TGGT1_288360 Tryptophan--tRNA ligase, cytoplasmic, Toxoplasma gondii

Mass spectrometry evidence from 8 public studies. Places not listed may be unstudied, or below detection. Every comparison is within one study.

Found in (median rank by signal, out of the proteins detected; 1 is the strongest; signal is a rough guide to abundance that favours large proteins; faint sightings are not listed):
- tachyzoites: no. 30 of 4400 (3 studies, 19 to 52)
- cultured cells: no. 36 of 2600 (1 study)

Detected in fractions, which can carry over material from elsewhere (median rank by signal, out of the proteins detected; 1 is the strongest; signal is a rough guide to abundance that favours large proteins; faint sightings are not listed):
- tachyzoites, secreted proteins: no. 17 of 610 (1 study)
- tachyzoites, vesicle-depleted supernatant: no. 28 of 510 (1 study)
- tachyzoites, ectosomes: no. 41 of 230 (1 study)
- tachyzoites, exosomes: no. 70 of 320 (1 study)

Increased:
- cultured human cells | Toxoplasma gondii infection vs uninfected | 24x (n=6)

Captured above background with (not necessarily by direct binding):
- anti-HA immunoprecipitations from Toxoplasma gondii tachyzoites | SDHB-HA pull-down vs QCR2-HA pull-down | 3.1x (n=4)
- anti-Ty immunoprecipitations from soluble lysate of Toxoplasma gondii tachyzoites | MyoL-Ty pull-down vs control pull-down | 3.1x (n=3)